adss2-a Adenylosuccinate synthetase isozyme 2 A in Xenopus tropicalis

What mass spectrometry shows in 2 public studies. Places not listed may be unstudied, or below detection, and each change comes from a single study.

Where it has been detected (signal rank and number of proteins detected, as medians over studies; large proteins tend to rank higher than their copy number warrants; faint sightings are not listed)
toe tip: no. 170 of 2300 (1 study)
embryo: no. 250 of 1900 (1 study)
toe tip with claw: no. 270 of 2100 (1 study)
back skin: no. 330 of 2100 (1 study)